## Lipid profile of mouse Ift88-knockout kidney cells re-expressing Ift88

Loss of the intraflagellar transport protein Ift88 prevents primary cilium assembly. These mouse kidney cells lack endogenous Ift88 but carry a reintroduced wild-type copy, restoring the ciliated state. Cell pellets were analysed for complex and neutral lipids in positive ion mode.

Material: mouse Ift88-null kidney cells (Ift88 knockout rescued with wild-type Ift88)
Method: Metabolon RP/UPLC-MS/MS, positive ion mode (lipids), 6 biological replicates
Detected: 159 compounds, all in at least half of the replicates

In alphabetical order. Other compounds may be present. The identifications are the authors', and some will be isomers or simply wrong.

6-Keto-prostaglandin F1alpha
alpha-Tocopherol
Arachidonic acid
Bilirubin
CAR 10:0;OH
CAR 14:0
CAR 14:1 (tentative)
CAR 16:0
CAR 16:1 (tentative)
CAR 17:0 (tentative)
CAR 18:0
CAR 18:1
CAR 20:0 (tentative)
CAR 20:1 (tentative)
CAR 22:0 (tentative)
CAR 24:0 (tentative)
CAR 26:0 (tentative)
Cer 18:0;O2/16:0
Cer 18:0;O2/18:0 (tentative)
Cer 18:1;O2/16:0
Cer 18:1;O2/18:0 (tentative)
Cer 18:2;O2/16:0 (tentative)
Cer 18:2;O2/22:0 (tentative)
Cer 18:2;O2/24:1 (tentative)
Cer 32:1;O2 (tentative)
Cer 35:1;O2 (tentative)
Cer 38:1;O2 (tentative)
Cer 40:2;O2 (tentative)
Cholest-4-en-3-one
Cholesterol
DG 16:0_16:0 (tentative)
DG 16:0_18:1 (tentative)
DG 16:0_18:2 (tentative)
DG 16:0_20:4 (tentative)
DG 16:1_18:1 (tentative)
DG 18:0/20:4 (tentative)
DG 18:0_22:6 (tentative)
DG 18:1_18:1 (tentative)
DG 18:1_18:2
DG 18:1_20:4 (tentative)
DG 18:2_20:4 (tentative)
Heme
HexCer 16:1;O2/24:1 or HexCer 18:1;O2/22:1 (tentative)
HexCer 18:0;O2/18:0 (tentative)
HexCer 18:1;O2/16:0
HexCer 18:1;O2/18:0
HexCer 18:1;O2/23:1 or HexCer 17:1;O2/24:1 (tentative)
HexCer 18:2;O2/22:0 (tentative)
LacCer 18:1;O2/16:0
LacCer 18:1;O2/22:0 (tentative)
LacCer 18:1;O2/24:1 (tentative)
LPC 16:0
LPC 18:0
LPC 18:2
LPC 24:0
LPC P-16:0 (tentative)
LPE 16:0
LPE 18:0
LPE 18:2 (tentative)  detected in 3 of 6
LPE P-16:0 (tentative)
LPE P-18:0 (tentative)
LPE P-18:1 (tentative)
LPG 18:1 (tentative)
LPI 18:0
LPI 20:4 (tentative)
LPS 18:0 (tentative)
LPS 18:1
Oleoyl ethanolamide
Oleoylcholine
Palmitoleoyl ethanolamide (tentative)
Palmitoyl ethanolamide
Palmitoylcholine
PC 14:0/16:0
PC 14:0/20:4 (tentative)
PC 16:0/16:0
PC 16:0/16:1 (tentative)
PC 16:0/18:0
PC 16:0/18:1
PC 16:0/18:3 (tentative)
PC 16:0/20:4
PC 16:0/22:6
PC 16:1_18:1 (tentative)
PC 18:0/18:1
PC 18:0/20:4
PC 18:0/22:6
PC 18:0_18:0  detected in 4 of 6
PC 18:1/22:6 (tentative)
PC 18:1_18:1
PC P-16:0/16:0 (tentative)
PC P-16:0/16:1 (tentative)
PC P-16:0/18:1 (tentative)
PC P-16:0/18:2 (tentative)
PC P-16:0/20:4 (tentative)
PE 16:0/18:1
PE 16:0/20:4 (tentative)
PE 16:0/22:6 (tentative)
PE 16:0_16:0 (tentative)
PE 16:0_18:0 (tentative)
PE 16:1_18:1 (tentative)
PE 18:0/18:1
PE 18:0/20:4
PE 18:0/22:6 (tentative)
PE 18:1/18:2 (tentative)
PE 18:1/20:4 (tentative)
PE 18:1/22:6 (tentative)
PE 18:1_18:1
PE P-16:0/18:1 (tentative)
PE P-16:0/18:2 (tentative)
PE P-16:0/20:4 (tentative)
PE P-18:0/18:1
PE P-18:0/20:4 (tentative)
PE-Cer 18:1;O2/16:0
Phytosphingosine
PI 16:0/18:1 (tentative)
PI 16:0/20:4 (tentative)
PI 18:0/18:1 (tentative)
PI 18:0/20:4
PI 18:1/20:4 (tentative)
PS 16:0_18:1
PS 18:0/20:4
PS 18:0_18:1
PS 18:0_18:2
PS 18:1_18:1
Retinol
SM 18:0;O2/14:0 (tentative)
SM 18:0;O2/16:0 (tentative)
SM 18:0;O2/22:0 (tentative)
SM 18:1;O2/14:0 or SM 16:1;O2/16:0 (tentative)
SM 18:1;O2/18:0
SM 18:1;O2/18:1 or SM 18:2;O2/18:0
SM 18:1;O2/22:0 (tentative)
SM 18:1;O2/22:1 or SM 18:2;O2/22:0 or SM 16:1;O2/24:1 (tentative)
SM 18:1;O2/23:0 (tentative)
SM 18:1;O2/24:0
SM 18:1;O2/24:1 or SM 18:2;O2/24:0 (tentative)
SM 18:2;O2/16:0 or SM 18:1;O2/16:1 (tentative)
SM 18:2;O2/23:1 (tentative)
SM 18:2;O2/24:2 (tentative)
SM 31:1;O2 (tentative)
SM 32:2;O2 (tentative)
SM 33:1;O2 (tentative)
SM 33:2;O2 (tentative)
SM 34:1;O2
SM 35:1;O2
SM 36:0;O2 (tentative)
SM 38:0;O2 (tentative)
SM 38:1;O2 (tentative)
SM 38:2;O2 (tentative)
SM 39:1;O2 (tentative)
SM 40:3;O2 (tentative)
SM 41:2;O2 (tentative)
SM 42:3;O2 (tentative)
SM 43:1;O2 (tentative)
SPB 16:1;O2 (tentative)
SPH 17:1;O2
Sphingadienine
Sphinganine
Sphingosine
Stearoyl ethanolamide

Phosphatidylcholines, phosphatidylethanolamines and their plasmalogen forms, phosphatidylserines and a broad set of sphingomyelins and ceramides make up most of the list. Long-chain acylcarnitines, diacylglycerols and cholesterol with its oxidation product cholest-4-en-3-one are also present.